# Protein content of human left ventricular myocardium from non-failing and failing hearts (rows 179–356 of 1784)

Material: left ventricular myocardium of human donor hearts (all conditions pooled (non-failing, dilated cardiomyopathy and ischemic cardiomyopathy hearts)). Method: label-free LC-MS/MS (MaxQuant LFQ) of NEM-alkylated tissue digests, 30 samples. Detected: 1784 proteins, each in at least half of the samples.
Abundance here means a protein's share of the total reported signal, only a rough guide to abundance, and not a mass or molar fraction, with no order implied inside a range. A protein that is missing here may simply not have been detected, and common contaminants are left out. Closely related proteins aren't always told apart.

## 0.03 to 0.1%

| gene | name |
| --- | --- |
| ABLIM1 | Actin-binding LIM protein 1 |
| ACADS | Short-chain specific acyl-CoA dehydrogenase, mitochondrial |
| ACO1 | Cytoplasmic aconitate hydratase |
| ACOT1 | Acyl-coenzyme A thioesterase 1 |
| ACOT9 | Acyl-coenzyme A thioesterase 9, mitochondrial |
| ACSS1 | Acetyl-coenzyme A synthetase 2-like, mitochondrial |
| ACTN1 | Alpha-actinin-1 |
| ACTN4 | Alpha-actinin-4 |
| ADPRHL1 | Inactive ADP-ribosyltransferase ARH2 |
| AFG3L2 | Mitochondrial inner membrane m-AAA protease component AFG3L2 |
| AGL | Glycogen debranching enzyme |
| AK2 | Adenylate kinase 2, mitochondrial |
| AK3 | GTP:AMP phosphotransferase AK3, mitochondrial |
| AK4 | Adenylate kinase 4, mitochondrial |
| ALDH4A1 | Delta-1-pyrroline-5-carboxylate dehydrogenase, mitochondrial |
| ALDH6A1 | Methylmalonate-semialdehyde/malonate-semialdehyde dehydrogenase [acylating], mitochondrial |
| ANKRD2 | Ankyrin repeat domain-containing protein 2 |
| ANXA11 | Annexin A11 |
| ANXA5 | Annexin A5 |
| APCS | Serum amyloid P-component |
| APOBEC2 | C->U-editing enzyme APOBEC-2 |
| APOE | Apolipoprotein E |
| ARHGAP1 | Rho GTPase-activating protein 1 |
| ASAH1 | Acid ceramidase |
| ATP1A2 | Sodium/potassium-transporting ATPase subunit alpha-2 |
| ATP5F1C | ATP synthase F(1) complex subunit gamma, mitochondrial |
| ATP5MG | ATP synthase F(0) complex subunit g, mitochondrial |
| ATP5MK | ATP synthase F(0) complex subunit k, mitochondrial |
| BCAT2 | Branched-chain-amino-acid aminotransferase, mitochondrial |
| CAMK2D | Calcium/calmodulin-dependent protein kinase type II subunit delta |
| CANX | Calnexin |
| CAPZA2 | F-actin-capping protein subunit alpha-2 |
| CAV1 | Caveolin-1 |
| CAVIN1 | Caveolae-associated protein 1 |
| CAVIN2 | Caveolae-associated protein 2 |
| CDH13 | Cadherin-13 |
| CFL2 | Cofilin-2 |
| CHCHD3 | MICOS complex subunit MIC19 |
| CLTC | Clathrin heavy chain 1 |
| COL6A2 | Collagen alpha-2(VI) chain |
| COQ8A | Atypical kinase COQ8A, mitochondrial |
| COQ9 | Ubiquinone biosynthesis protein COQ9, mitochondrial |
| COX5A | Cytochrome c oxidase subunit 5A, mitochondrial |
| COX6B1 | Cytochrome c oxidase subunit 6B1 |
| COX6C | Cytochrome c oxidase subunit 6C |
| COX7A1 | Cytochrome c oxidase subunit 7A1, mitochondrial |
| COX7A2 | Cytochrome c oxidase subunit 7A2, mitochondrial |
| COX7C | Cytochrome c oxidase subunit 7C, mitochondrial |
| CPT1B | Carnitine O-palmitoyltransferase 1, muscle isoform |
| CRAT | Carnitine O-acetyltransferase |
| CRIP2 | Cysteine-rich protein 2 |
| CRYM | Ketimine reductase mu-crystallin |
| CTNNA1 | Catenin alpha-1 |
| CTNNB1 | Catenin beta-1 |
| CYB5R1 | NADH-cytochrome b5 reductase 1 |
| CYB5R3 | NADH-cytochrome b5 reductase 3 |
| CYC1 | Cytochrome c1, heme protein, mitochondrial |
| DBI | Acyl-CoA-binding protein |
| DGLUCY | D-glutamate cyclase, mitochondrial |
| DPYSL2 | Dihydropyrimidinase-related protein 2 |
| ECHS1 | Enoyl-CoA hydratase, mitochondrial |
| ECI1 | Enoyl-CoA delta isomerase 1, mitochondrial |
| ECI2 | Enoyl-CoA delta isomerase 2 |
| EEF2 | Elongation factor 2 |
| EHD2 | EH domain-containing protein 2 |
| EHD4 | EH domain-containing protein 4 |
| ETFDH | Electron transfer flavoprotein-ubiquinone oxidoreductase, mitochondrial |
| FBN1 | Fibrillin-1 |
| FGA | Fibrinogen alpha chain |
| FGB | Fibrinogen beta chain |
| FGG | Fibrinogen gamma chain |
| FHL2 | Four and a half LIM domains protein 2 |
| FLNA | Filamin-A |
| FN1 | Fibronectin |
| FTH1 | Ferritin heavy chain |
| GATD3 | Glutamine amidotransferase-like class 1 domain-containing protein 3, mitochondrial |
| GDI1 | Rab GDP dissociation inhibitor alpha |
| GPD1L | Glycerol-3-phosphate dehydrogenase 1-like protein |
| GRHPR | Glyoxylate reductase/hydroxypyruvate reductase |
| GSTK1 | Glutathione S-transferase kappa 1 |
| GSTM2 | Glutathione S-transferase Mu 2 |
| GSTM3 | Glutathione S-transferase Mu 3 |
| GYS1 | Glycogen [starch] synthase, muscle |
| H1-4/H1-3 | Histone H1.4 |
| HIBADH | 3-hydroxyisobutyrate dehydrogenase, mitochondrial |
| HNRNPA2B1 | Heterogeneous nuclear ribonucleoproteins A2/B1 |
| HP | Haptoglobin |
| HPX | Hemopexin |
| HRC | Sarcoplasmic reticulum histidine-rich calcium-binding protein |
| HSDL2 | Hydroxysteroid dehydrogenase-like protein 2 |
| HSP90AA1 | Heat shock protein HSP 90-alpha |
| HSP90B1 | Endoplasmin |
| HSPB2 | Heat shock protein beta-2 |
| HSPB6 | Heat shock protein beta-6 |
| HSPE1 | 10 kDa heat shock protein, mitochondrial |
| IGHA1 | Immunoglobulin heavy constant alpha 1 |
| IGHG2 | Immunoglobulin heavy constant gamma 2 |
| IGLC3/IGLC2/IGLC6 | Immunoglobulin lambda constant 3 |
| LAMA2 | Laminin subunit alpha-2 |
| LAMB2 | Laminin subunit beta-2 |
| LDHA | L-lactate dehydrogenase A chain |
| LGALS1 | Galectin-1 |
| LONP1 | Lon protease homolog, mitochondrial |
| LRPPRC | Leucine-rich PPR motif-containing protein, mitochondrial |
| LUM | Lumican |
| MAOA | Amine oxidase [flavin-containing] A |
| MAP4 | Microtubule-associated protein 4 |
| MCCC2 | Methylcrotonoyl-CoA carboxylase beta chain, mitochondrial |
| MGST3 | Glutathione S-transferase 3, mitochondrial |
| MSN | Moesin |
| MYH2 | Myosin-2 |
| MYH6 | Myosin-6 |
| MYL5 | Myosin light chain 5 |
| NACA | Nascent polypeptide-associated complex subunit alpha, muscle-specific form |
| NDUFA10 | NADH dehydrogenase [ubiquinone] 1 alpha subcomplex subunit 10, mitochondrial |
| NDUFA12 | NADH dehydrogenase [ubiquinone] 1 alpha subcomplex subunit 12 |
| NDUFA13 | NADH dehydrogenase [ubiquinone] 1 alpha subcomplex subunit 13 |
| NDUFA2 | NADH dehydrogenase [ubiquinone] 1 alpha subcomplex subunit 2 |
| NDUFA5 | NADH dehydrogenase [ubiquinone] 1 alpha subcomplex subunit 5 |
| NDUFA6 | NADH dehydrogenase [ubiquinone] 1 alpha subcomplex subunit 6 |
| NDUFA9 | NADH dehydrogenase [ubiquinone] 1 alpha subcomplex subunit 9, mitochondrial |
| NDUFB10 | NADH dehydrogenase [ubiquinone] 1 beta subcomplex subunit 10 |
| NDUFB4 | NADH dehydrogenase [ubiquinone] 1 beta subcomplex subunit 4 |
| NDUFB8 | NADH dehydrogenase [ubiquinone] 1 beta subcomplex subunit 8, mitochondrial |
| NDUFB9 | NADH dehydrogenase [ubiquinone] 1 beta subcomplex subunit 9 |
| NDUFS4 | NADH dehydrogenase [ubiquinone] iron-sulfur protein 4, mitochondrial |
| NDUFS7 | NADH dehydrogenase [ubiquinone] iron-sulfur protein 7, mitochondrial |
| NDUFS8 | NADH dehydrogenase [ubiquinone] iron-sulfur protein 8, mitochondrial |
| NDUFV2 | NADH dehydrogenase [ubiquinone] flavoprotein 2, mitochondrial |
| NES | Nestin |
| NID1 | Nidogen-1 |
| NID2 | Nidogen-2 |
| NPEPPS | Puromycin-sensitive aminopeptidase |
| NRAP | Nebulin-related-anchoring protein |
| OBSCN | Obscurin |
| OPA1 | Dynamin-like GTPase OPA1, mitochondrial |
| P4HB | Protein disulfide-isomerase |
| PARK7 | Parkinson disease protein 7 |
| PDHX | Pyruvate dehydrogenase protein X component, mitochondrial |
| PDIA3 | Protein disulfide-isomerase A3 |
| PFKP | ATP-dependent 6-phosphofructokinase, platelet type |
| PFN1 | Profilin-1 |
| PGAM1 | Phosphoglycerate mutase 1 |
| PHB2 | Prohibitin-2 |
| PLIN4 | Perilipin-4 |
| PPP2R1A | Serine/threonine-protein phosphatase 2A 65 kDa regulatory subunit A alpha isoform |
| PRKAR1A | cAMP-dependent protein kinase type I-alpha regulatory subunit |
| PSAP | Prosaposin |
| PYGM | Glycogen phosphorylase, muscle form |
| RPS27A/UBA52/UBB/… | Ubiquitin-ribosomal protein eS31 fusion protein |
| RYR2 | Ryanodine receptor 2 |
| SDHA | Succinate dehydrogenase [ubiquinone] flavoprotein subunit, mitochondrial |
| SELENBP1 | Methanethiol oxidase |
| SERPINA3 | Alpha-1-antichymotrypsin |
| SERPINB6 | Serpin B6 |
| SLC25A11 | Mitochondrial 2-oxoglutarate/malate carrier protein |
| SLMAP | Sarcolemmal membrane-associated protein |
| SMYD1 | Histone-lysine N-methyltransferase SMYD1 |
| SNTA1 | Alpha-1-syntrophin |
| SPTB | Spectrin beta chain, erythrocytic |
| SYNPO2 | Synaptopodin-2 |
| TAGLN | Transgelin |
| TLN1 | Talin-1 |
| TLN2 | Talin-2 |
| TMOD1 | Tropomodulin-1 |
| TNS1 | Tensin-1 |
| TTR | Transthyretin |
| TUBA4A | Tubulin alpha-4A chain |
| TUBB | Tubulin beta chain |
| UBA1 | Ubiquitin-like modifier-activating enzyme 1 |
| UGP2 | UTP--glucose-1-phosphate uridylyltransferase |
| UNC45B | Protein unc-45 homolog B |
| UQCRB | Cytochrome b-c1 complex subunit 7 |
| UQCRH | Cytochrome b-c1 complex subunit 6, mitochondrial |
| VCP | Transitional endoplasmic reticulum ATPase |
| VDAC3 | Non-selective voltage-gated ion channel VDAC3 |
| YWHAG | 14-3-3 protein gamma |
| YWHAZ | 14-3-3 protein zeta/delta |